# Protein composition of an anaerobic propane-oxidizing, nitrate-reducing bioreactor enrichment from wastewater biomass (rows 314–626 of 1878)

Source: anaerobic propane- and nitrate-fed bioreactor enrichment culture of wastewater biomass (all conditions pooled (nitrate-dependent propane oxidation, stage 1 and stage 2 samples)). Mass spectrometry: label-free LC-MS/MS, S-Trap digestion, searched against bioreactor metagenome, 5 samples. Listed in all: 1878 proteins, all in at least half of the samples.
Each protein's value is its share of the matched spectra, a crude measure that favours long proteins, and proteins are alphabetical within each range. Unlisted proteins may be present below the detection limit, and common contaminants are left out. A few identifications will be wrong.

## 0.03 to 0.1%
concoct_bins.tsv.003_00206 (Membrane-bound lytic murein transglycosylase F)
concoct_bins.tsv.003_00378 (hypothetical protein)
concoct_bins.tsv.003_01722 (Leucine-specific-binding protein)
concoct_bins.tsv.003_01925 (hypothetical protein)
concoct_bins.tsv.003_02157 (Purine-binding protein BAB2_0673)
concoct_bins.tsv.003_02398 (Putative amino-acid ABC transporter-binding protein YhdW)
concoct_bins.tsv.005_04402 (hypothetical protein)
concoct_bins.tsv.005_05428 (hypothetical protein)
concoct_bins.tsv.005_08095 (DNA-directed RNA polymerase subunit beta')
concoct_bins.tsv.005_08120 (60 kDa chaperonin)
concoct_bins.tsv.005_08743 (hypothetical protein)
concoct_bins.tsv.005_08846 (hypothetical protein)
concoct_bins.tsv.005_08889 (ATP synthase subunit alpha)
concoct_bins.tsv.005_08893 (ATP synthase subunit beta)
concoct_bins.tsv.007_00111 (Carbon monoxide dehydrogenase large chain)
concoct_bins.tsv.007_02013 (ATP synthase subunit alpha)
concoct_bins.tsv.019_03614 (ATP-dependent Clp protease ATP-binding subunit ClpC)
concoct_bins.tsv.026_00055 (3-phosphoshikimate 1-carboxyvinyltransferase)
concoct_bins.tsv.026_00110 (Extracellular matrix regulatory protein A)
concoct_bins.tsv.026_00115 (LL-diaminopimelate aminotransferase)
concoct_bins.tsv.026_00152 (Ion-translocating oxidoreductase complex subunit B)
concoct_bins.tsv.026_00166 (Threonine--tRNA ligase 2)
concoct_bins.tsv.026_00248 (50S ribosomal protein L19)
concoct_bins.tsv.026_00292 (Bifunctional F420 biosynthesis protein FbiB)
concoct_bins.tsv.026_00294 (L(+)-tartrate dehydratase subunit alpha)
concoct_bins.tsv.026_00301 (RNA-binding protein Hfq)
concoct_bins.tsv.026_00365 (Chaperone protein DnaK)
concoct_bins.tsv.026_00374 (Orotidine 5'-phosphate decarboxylase)
concoct_bins.tsv.026_00394 (FK506-binding protein)
concoct_bins.tsv.026_00427 (hypothetical protein)
concoct_bins.tsv.026_00436 (Aspartate aminotransferase)
concoct_bins.tsv.026_00443 (ATP-dependent Clp protease ATP-binding subunit ClpX)
concoct_bins.tsv.026_00518 (Rubrerythrin-1)
concoct_bins.tsv.026_00547 (NADH-quinone oxidoreductase subunit G)
concoct_bins.tsv.026_00551 (NAD(P)H-quinone oxidoreductase subunit J, chloroplastic)
concoct_bins.tsv.026_00574 (Cell division coordinator CpoB)
concoct_bins.tsv.026_00603 (2-isopropylmalate synthase)
concoct_bins.tsv.026_00611 (Argininosuccinate synthase)
concoct_bins.tsv.026_00612 (Acetylornithine aminotransferase)
concoct_bins.tsv.026_00646 (hypothetical protein)
concoct_bins.tsv.026_00664 (50S ribosomal protein L17)
concoct_bins.tsv.026_00665 (DNA-directed RNA polymerase subunit alpha)
concoct_bins.tsv.026_00666 (30S ribosomal protein S4)
concoct_bins.tsv.026_00668 (30S ribosomal protein S13)
concoct_bins.tsv.026_00672 (Adenylate kinase)
concoct_bins.tsv.026_00679 (30S ribosomal protein S8)
concoct_bins.tsv.026_00694 (30S ribosomal protein S10)
concoct_bins.tsv.026_00696 (Elongation factor G)
concoct_bins.tsv.026_00721 (Flavin-dependent thymidylate synthase)
concoct_bins.tsv.026_00723 (Cysteine--tRNA ligase)
concoct_bins.tsv.026_00739 (hypothetical protein)
concoct_bins.tsv.026_00755 (EtfAB:quinone oxidoreductase)
concoct_bins.tsv.026_00756 (Caffeyl-CoA reductase-Etf complex subunit CarE)
concoct_bins.tsv.026_00757 (Caffeyl-CoA reductase-Etf complex subunit CarD)
concoct_bins.tsv.026_00795 (hypothetical protein)
concoct_bins.tsv.026_00811 (hypothetical protein)
concoct_bins.tsv.026_00815 (Menaquinol-cytochrome c reductase cytochrome b subunit)
concoct_bins.tsv.026_00817 (NADPH-Fe(3+) oxidoreductase subunit beta)
concoct_bins.tsv.026_00860 (Methionine--tRNA ligase)
concoct_bins.tsv.026_00952 (hypothetical protein)
concoct_bins.tsv.026_00953 (hypothetical protein)
concoct_bins.tsv.026_00956 (hypothetical protein)
concoct_bins.tsv.026_00957 (hypothetical protein)
concoct_bins.tsv.026_00971 (Pyridoxal 5'-phosphate synthase subunit PdxS)
concoct_bins.tsv.026_00972 (DNA gyrase subunit A)
concoct_bins.tsv.026_00977 (hypothetical protein)
concoct_bins.tsv.026_01087 (UDP-2-acetamido-2-deoxy-3-oxo-D-glucuronate aminotransferase)
concoct_bins.tsv.026_01089 (Decarbamoylnovobiocin carbamoyltransferase)
concoct_bins.tsv.026_01130 (hypothetical protein)
concoct_bins.tsv.026_01135 (3-aminobutyryl-CoA ammonia lyase)
concoct_bins.tsv.026_01140 (Fructose-1,6-bisphosphatase class 2)
concoct_bins.tsv.026_01165 (ATP synthase gamma chain)
concoct_bins.tsv.026_01175 (3-hydroxyacyl-[acyl-carrier-protein] dehydratase FabZ)
concoct_bins.tsv.026_01211 (Ribosome hibernation promotion factor)
concoct_bins.tsv.026_01246 (Acryloyl-CoA reductase (NADH))
concoct_bins.tsv.026_01258 (hypothetical protein)
concoct_bins.tsv.026_01260 (Acyl-CoA dehydrogenase, short-chain specific)
concoct_bins.tsv.026_01300 (hypothetical protein)
concoct_bins.tsv.026_01301 (hypothetical protein)
concoct_bins.tsv.026_01369 (5-hydroxybenzimidazole synthase BzaA)
concoct_bins.tsv.026_01406 (Acetyl-CoA acetyltransferase)
concoct_bins.tsv.026_01407 (Probable 3-hydroxybutyryl-CoA dehydrogenase)
concoct_bins.tsv.026_01426 (6,7-dimethyl-8-ribityllumazine synthase)
concoct_bins.tsv.026_01454 (Septum site-determining protein MinD)
concoct_bins.tsv.026_01514 (Enolase)
concoct_bins.tsv.026_01581 (Aspartate 1-decarboxylase)
concoct_bins.tsv.026_01683 (Copper-exporting P-type ATPase)
concoct_bins.tsv.026_01740 (Tol-Pal system protein TolB)
concoct_bins.tsv.026_01776 (hypothetical protein)
concoct_bins.tsv.026_01792 (50S ribosomal protein L21)
concoct_bins.tsv.026_01819 (Leucine--tRNA ligase)
concoct_bins.tsv.026_01831 (Fumarate reductase flavoprotein subunit)
concoct_bins.tsv.026_01854 (2-oxoglutarate oxidoreductase subunit KorA)
concoct_bins.tsv.026_01888 (Cell division protein FtsZ)
concoct_bins.tsv.026_01935 (Aspartyl/glutamyl-tRNA(Asn/Gln) amidotransferase subunit B)
concoct_bins.tsv.026_01959 (hypothetical protein)
concoct_bins.tsv.026_01982 (hypothetical protein)
concoct_bins.tsv.026_01996 (Oxaloacetate decarboxylase alpha chain)
concoct_bins.tsv.026_02011 (hypothetical protein)
concoct_bins.tsv.026_02016 (NADPH dehydrogenase)
concoct_bins.tsv.026_02020 (D-alanine aminotransferase)
concoct_bins.tsv.026_02031 (Protein LemA)
concoct_bins.tsv.026_02039 (Probable GTPase Rv1496)
concoct_bins.tsv.026_02047 (hypothetical protein)
concoct_bins.tsv.026_02198 (Serine hydroxymethyltransferase)
concoct_bins.tsv.026_02307 (hypothetical protein)
concoct_bins.tsv.026_02384 (Adenosylhomocysteinase)
concoct_bins.tsv.026_02386 (Nucleoside diphosphate kinase)
concoct_bins.tsv.026_02438 (2',3'-cyclic-nucleotide 2'-phosphodiesterase)
concoct_bins.tsv.026_02440 (Ribonuclease Y)
concoct_bins.tsv.026_02453 (Putative mycofactocin radical SAM maturase MftC)
concoct_bins.tsv.026_02454 (Putative mycofactocin radical SAM maturase MftC)
concoct_bins.tsv.026_02455 (Molybdenum cofactor biosynthesis protein B)
concoct_bins.tsv.026_02464 (Corrinoid adenosyltransferase)
concoct_bins.tsv.026_02470 (Ribonuclease J1)
concoct_bins.tsv.026_02491 (Polyribonucleotide nucleotidyltransferase)
concoct_bins.tsv.026_02501 (Transcription termination/antitermination protein NusA)
concoct_bins.tsv.030_sub_01815 (hypothetical protein)
concoct_bins.tsv.030_sub_02652 (hypothetical protein)
concoct_bins.tsv.030_sub_03921 (hypothetical protein)
concoct_bins.tsv.038_05885 (hypothetical protein)
concoct_bins.tsv.044_sub_03330 (Membrane lipoprotein TmpC)
concoct_bins.tsv.053_00174 (N-acetyl-alpha-D-glucosaminyl-diphospho-ditrans,octacis-undecaprenol 4-epimerase)
concoct_bins.tsv.053_00830 (Elongation factor Tu)
concoct_bins.tsv.053_01026 (hypothetical protein)
concoct_bins.tsv.053_01279 (hypothetical protein)
concoct_bins.tsv.053_01372 (Ketol-acid reductoisomerase (NADP(+)))
concoct_bins.tsv.053_02271 (N-acyl-D-glutamate deacylase)
concoct_bins.tsv.053_02327 (hypothetical protein)
concoct_bins.tsv.053_02468 (Glyceraldehyde-3-phosphate dehydrogenase)
concoct_bins.tsv.063_03463 (hypothetical protein)
concoct_bins.tsv.063_03719 (Nitrous-oxide reductase)
concoct_bins.tsv.095_00855 (ATP synthase subunit beta)
concoct_bins.tsv.099_01813 (Periplasmic oligopeptide-binding protein)
concoct_bins.tsv.101_00037 (Cytochrome b6)
concoct_bins.tsv.101_00131 (Aspartate aminotransferase)
concoct_bins.tsv.101_00291 (hypothetical protein)
concoct_bins.tsv.101_00492 (hypothetical protein)
concoct_bins.tsv.101_00493 (Chromosome partition protein Smc)
concoct_bins.tsv.101_00553 (hypothetical protein)
concoct_bins.tsv.101_00658 (Anti-sigma-B factor antagonist)
concoct_bins.tsv.101_00774 (Fructose-bisphosphate aldolase class 2)
concoct_bins.tsv.101_00928 (Nucleoside diphosphate kinase)
concoct_bins.tsv.101_01026 (hypothetical protein)
concoct_bins.tsv.101_01108 (hypothetical protein)
concoct_bins.tsv.101_01111 (Succinyl-diaminopimelate desuccinylase)
concoct_bins.tsv.101_01183 (Glycerol uptake facilitator protein)
concoct_bins.tsv.101_01184 (PEP-dependent dihydroxyacetone kinase, dihydroxyacetone-binding subunit DhaK)
concoct_bins.tsv.101_01251 (hypothetical protein)
concoct_bins.tsv.101_01258 (protein kinase UbiB)
concoct_bins.tsv.101_01400 (Transcription termination factor Rho)
concoct_bins.tsv.101_01503 (Long-chain-fatty-acid--CoA ligase)
concoct_bins.tsv.101_01658 (hypothetical protein)
concoct_bins.tsv.101_01712 (hypothetical protein)
concoct_bins.tsv.101_01754 (hypothetical protein)
concoct_bins.tsv.101_01755 (hypothetical protein)
concoct_bins.tsv.101_01834 (DNA-directed RNA polymerase subunit beta')
concoct_bins.tsv.101_01875 (Fructose-bisphosphate aldolase class 1)
concoct_bins.tsv.101_02071 (Caffeyl-CoA reductase-Etf complex subunit CarD)
concoct_bins.tsv.101_02352 (Aconitate hydratase A)
concoct_bins.tsv.101_02462 (hypothetical protein)
concoct_bins.tsv.101_02503 (hypothetical protein)
concoct_bins.tsv.101_02545 (hypothetical protein)
concoct_bins.tsv.101_02546 (hypothetical protein)
concoct_bins.tsv.101_02547 (hypothetical protein)
concoct_bins.tsv.101_02677 (Succinate--CoA ligase)
concoct_bins.tsv.101_02685 (Glycogen debranching enzyme)
concoct_bins.tsv.101_02700 (hypothetical protein)
concoct_bins.tsv.101_02723 (hypothetical protein)
concoct_bins.tsv.101_02838 (D-inositol-3-phosphate glycosyltransferase)
concoct_bins.tsv.101_02879 (hypothetical protein)
concoct_bins.tsv.101_02882 (hypothetical protein)
concoct_bins.tsv.101_03065 (hypothetical protein)
concoct_bins.tsv.101_03083 (Pyruvate dehydrogenase E1 component)
concoct_bins.tsv.101_03086 (Dihydrolipoyl dehydrogenase)
concoct_bins.tsv.101_03090 (hypothetical protein)
concoct_bins.tsv.101_03114 (hypothetical protein)
concoct_bins.tsv.101_03184 (hypothetical protein)
concoct_bins.tsv.101_03245 (hypothetical protein)
concoct_bins.tsv.101_03303 (Single-stranded DNA-binding protein)
concoct_bins.tsv.101_03320 (Pyruvate-flavodoxin oxidoreductase)
concoct_bins.tsv.101_03364 (ATP-dependent dethiobiotin synthetase BioD)
concoct_bins.tsv.101_03365 (Enolase)
concoct_bins.tsv.101_03421 (3-hydroxybutyryl-CoA dehydrogenase)
concoct_bins.tsv.101_03469 (hypothetical protein)
concoct_bins.tsv.101_03659 (ATP synthase subunit delta)
concoct_bins.tsv.101_03731 (Methylmalonyl-CoA carboxyltransferase 12S subunit)
concoct_bins.tsv.101_03773 (hypothetical protein)
concoct_bins.tsv.101_03862 (hypothetical protein)
concoct_bins.tsv.101_03884 (Long-chain-fatty-acid--CoA ligase)
concoct_bins.tsv.101_03922 (hypothetical protein)
concoct_bins.tsv.101_03933 (hypothetical protein)
concoct_bins.tsv.101_03950 (Acyl-CoA dehydrogenase, short-chain specific)
concoct_bins.tsv.101_03955 (hypothetical protein)
concoct_bins.tsv.101_04020 (Malate dehydrogenase)
concoct_bins.tsv.101_04100 (Vitamin B12 import ATP-binding protein BtuD)
concoct_bins.tsv.101_04101 (Oligopeptide transport ATP-binding protein OppD)
concoct_bins.tsv.101_04147 (hypothetical protein)
concoct_bins.tsv.101_04148 (4-alpha-glucanotransferase)
concoct_bins.tsv.101_04242 (Putative pyridoxal phosphate-dependent acyltransferase)
concoct_bins.tsv.106_00411 (hypothetical protein)
concoct_bins.tsv.106_01942 (Nitrous-oxide reductase)
concoct_bins.tsv.135_00502 (hypothetical protein)
concoct_bins.tsv.135_02370 (hypothetical protein)
concoct_bins.tsv.139_sub_00578 (hypothetical protein)
concoct_bins.tsv.139_sub_00849 (hypothetical protein)
concoct_bins.tsv.139_sub_01962 (hypothetical protein)
concoct_bins.tsv.139_sub_02143 (hypothetical protein)
concoct_bins.tsv.146_01006 (Glycerol kinase)
concoct_bins.tsv.146_01164 (DNA-directed RNA polymerase subunit beta')
maxbin_bins.tsv.017_00093 (hypothetical protein)
maxbin_bins.tsv.017_02817 (DNA-binding protein HU)
maxbin_bins.tsv.017_02841 (hypothetical protein)
maxbin_bins.tsv.031_02617 (60 kDa chaperonin)
maxbin_bins.tsv.031_04327 (hypothetical protein)
maxbin_bins.tsv.038_00006 (hypothetical protein)
maxbin_bins.tsv.038_01259 (hypothetical protein)
maxbin_bins.tsv.038_02201 (hypothetical protein)
maxbin_bins.tsv.038_02607 (hypothetical protein)
maxbin_bins.tsv.042_sub_00656 (hypothetical protein)
maxbin_bins.tsv.042_sub_01041 (hypothetical protein)
maxbin_bins.tsv.042_sub_01347 (Multiple sugar-binding periplasmic protein SbpA)
maxbin_bins.tsv.042_sub_02067 (hypothetical protein)
maxbin_bins.tsv.042_sub_02072 (hypothetical protein)
maxbin_bins.tsv.042_sub_02490 (hypothetical protein)
maxbin_bins.tsv.042_sub_02889 (Elongation factor Tu)
maxbin_bins.tsv.042_sub_03182 (26 kDa periplasmic immunogenic protein)
maxbin_bins.tsv.066_sub_00640 (hypothetical protein)
maxbin_bins.tsv.066_sub_01162 (hypothetical protein)
maxbin_bins.tsv.066_sub_01901 (Vitamin B12 transporter BtuB)
maxbin_bins.tsv.066_sub_01981 (hypothetical protein)
maxbin_bins.tsv.066_sub_02498 (hypothetical protein)
maxbin_bins.tsv.086_sub_04276 (hypothetical protein)
maxbin_bins.tsv.086_sub_04496 (hypothetical protein)
metabat_bins_sens.tsv.055_00590 (hypothetical protein)
metabat_bins_sens.tsv.055_02803 (hypothetical protein)
metabat_bins_sens.tsv.055_02972 (hypothetical protein)
metabat_bins_sens.tsv.074_00428 (hypothetical protein)
metabat_bins_sens.tsv.074_00429 (hypothetical protein)
metabat_bins_sens.tsv.074_04826 (hypothetical protein)
metabat_bins_sens.tsv.116_sub_01242 (hypothetical protein)
metabat_bins_sspec.tsv.107_00026 (Probable D,D-dipeptide-binding periplasmic protein DdpA)
metabat_bins_sspec.tsv.107_00542 (hypothetical protein)
metabat_bins_sspec.tsv.107_01093 (Protein LemA)
metabat_bins_sspec.tsv.107_01629 (Periplasmic dipeptide transport protein)
metabat_bins_sspec.tsv.107_02803 (DNA-binding protein HU)
metabat_bins_sspec.tsv.107_03093 (Probable sugar-binding periplasmic protein)
metabat_bins_sspec.tsv.107_03709 (hypothetical protein)
metabat_bins_sspec.tsv.152_02022 (Oligopeptide-binding protein OppA)
rosella_bins.tsv.029_00188 (60 kDa chaperonin)
rosella_bins.tsv.029_00461 (HTH-type transcriptional regulator SgrR)
rosella_bins.tsv.041_01484 (hypothetical protein)
rosella_bins.tsv.041_04614 (hypothetical protein)
rosella_bins.tsv.057_sub_00180 (Aconitate/2-methylaconitate hydratase)
rosella_bins.tsv.057_sub_01792 (Dodecin)
rosella_bins.tsv.057_sub_03523 (Carbon monoxide dehydrogenase medium chain)
rosella_bins.tsv.198_sub_03203 (hypothetical protein)
unbin_106131 (Leu/Ile/Val-binding protein homolog 3)
unbin_107988 (hypothetical protein)
unbin_127182 (hypothetical protein)
unbin_133684 (60 kDa chaperonin)
unbin_165676 (Elongation factor Tu)
unbin_174233 (Putative amino-acid ABC transporter-binding protein YhdW)
unbin_25824 (hypothetical protein)
unbin_265570 (60 kDa chaperonin)
unbin_26982 (Leucine-, isoleucine-, valine-, threonine-, and alanine-binding protein)
unbin_271663 (Mandelamide hydrolase)
unbin_29897 (60 kDa chaperonin)
unbin_321594 (hypothetical protein)
unbin_362583 (hypothetical protein)
unbin_373095 (hypothetical protein)
unbin_373134 (hypothetical protein)
unbin_374939 (hypothetical protein)
unbin_377852 (hypothetical protein)
unbin_388967 (hypothetical protein)
unbin_403632 (hypothetical protein)
unbin_41706 (Vitamin B12 transporter BtuB)
unbin_452300 (Outer membrane porin protein 32)
unbin_45398 (Endonuclease YhcR)
unbin_45399 (hypothetical protein)
unbin_454882 (Outer membrane porin F)
unbin_79739 (hypothetical protein)
vamb_bins.tsv.100_00043 (60 kDa chaperonin)
vamb_bins.tsv.100_00718 (hypothetical protein)
vamb_bins.tsv.100_01143 (Integration host factor subunit alpha)
vamb_bins.tsv.100_01287 (Tricorn protease homolog 1)
vamb_bins.tsv.100_02483 (hypothetical protein)
vamb_bins.tsv.100_02543 (hypothetical protein)
vamb_bins.tsv.100_02676 (hypothetical protein)
vamb_bins.tsv.185_02164 (Oligopeptide-binding protein AppA)
vamb_bins.tsv.210_00319 (hypothetical protein)
vamb_bins.tsv.210_00327 (hypothetical protein)
vamb_bins.tsv.210_00706 (hypothetical protein)
vamb_bins.tsv.270_01567 (hypothetical protein)
vamb_bins.tsv.271_sub_00150 (ATP synthase subunit alpha)
vamb_bins.tsv.271_sub_00183 (hypothetical protein)
vamb_bins.tsv.271_sub_00338 (hypothetical protein)
vamb_bins.tsv.271_sub_00340 (hypothetical protein)
vamb_bins.tsv.271_sub_00396 (hypothetical protein)
vamb_bins.tsv.271_sub_00473 (hypothetical protein)
vamb_bins.tsv.271_sub_00820 (hypothetical protein)
vamb_bins.tsv.271_sub_00968 (hypothetical protein)
vamb_bins.tsv.271_sub_01866 (Glyceraldehyde-3-phosphate dehydrogenase)
vamb_bins.tsv.271_sub_01969 (1-pyrroline-5-carboxylate dehydrogenase 1)
vamb_bins.tsv.271_sub_02033 (hypothetical protein)
vamb_bins.tsv.271_sub_02109 (hypothetical protein)
vamb_bins.tsv.271_sub_02110 (hypothetical protein)
vamb_bins.tsv.271_sub_02264 (hypothetical protein)
vamb_bins.tsv.271_sub_02306 (Calcium dodecin)
vamb_bins.tsv.271_sub_02509 (Enolase)
vamb_bins.tsv.271_sub_03223 (hypothetical protein)
vamb_bins.tsv.271_sub_03452 (hypothetical protein)
vamb_bins.tsv.271_sub_03574 (hypothetical protein)